## Protein PBDC1 homolog (YPL225W), Saccharomyces cerevisiae

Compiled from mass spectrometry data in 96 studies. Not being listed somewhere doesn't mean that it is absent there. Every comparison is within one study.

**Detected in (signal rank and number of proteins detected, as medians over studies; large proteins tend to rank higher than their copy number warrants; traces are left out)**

  colonies  #320 of 2500 (1 study)
  cultured cells  #460 of 2900 (90 studies, middle half 340 to 550)
  meiotic cells  #590 of 2600 (1 study)

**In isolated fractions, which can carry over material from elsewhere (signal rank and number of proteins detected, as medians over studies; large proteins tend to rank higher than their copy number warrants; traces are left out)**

  cultured cells, nucleus  #63 of 3300 (1 study)
  cultured cells, 78,000 g pellet  #260 of 2800 (1 study)
  cultured cells, 24,000 g pellet  #440 of 3400 (1 study)
  cultured cells, cytosol  #400 of 2600 (1 study)
  cultured cells, soluble fraction  #450 of 2700 (3 studies, 380 to 770)
  cultured cells, insoluble fraction  #620 of 2800 (1 study)
  cultured cells, 12,000 g pellet  #750 of 3600 (1 study)
  cultured cells, 6,000 g pellet  #1100 of 4000 (1 study)
  cultured cells, mitochondria  #1200 of 4100 (1 study)
  cultured cells, chromatin  #1200 of 4000 (1 study)

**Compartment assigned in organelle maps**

  cytosol  yeast cells

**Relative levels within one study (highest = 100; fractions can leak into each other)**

  fractions of cultured cells: 78,000 g pellet 100, cytosol 73, 24,000 g pellet 55, 12,000 g pellet 34, down to 1,000 g pellet 22

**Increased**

  whi2 deletion vs wild type — Saccharomyces cerevisiae P1 strain colonies grown 4 days on GMA medium — 2x (n=3)
  psr1 psr2 double deletion vs wild type — Saccharomyces cerevisiae P1 strain colonies grown 4 days on GMA medium — 2.1x (n=3)
  nitrogen limitation (C/N 50) vs carbon limitation — Saccharomyces cerevisiae chemostat cultures at dilution rate 0.2 per hour — 1.7x (n=2)

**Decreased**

  NatA knockout vs wild type, both grown on glycerol — BY4741 yeast cells — 1.5x (n=3)
  0.45 mM H2O2 (15 min) vs untreated, monosome fraction — sucrose gradient fractions of formaldehyde-crosslinked cytoplasmic extracts from Saccharomyces cerevisiae BY4741 cells — 2.1x (n=4)
  tif51A-3 eIF5A mutant vs wild-type, both at 25°C — Saccharomyces cerevisiae BY4741 cells grown in YPD — 1.6x (n=3)

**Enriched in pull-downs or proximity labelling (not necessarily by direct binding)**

  wild-type uS5-FTP pull-down vs FTP alone — FTP affinity purifications from Saccharomyces cerevisiae cells — quantified only in uS5 wild type (n=4)
  TurboID-V5-Rts3 vs TurboID-V5-Envy — streptavidin pull-downs from biotin-labelled Saccharomyces cerevisiae cells treated with rapamycin (200 ng/ml, 30 min) — 2.6x (n=3)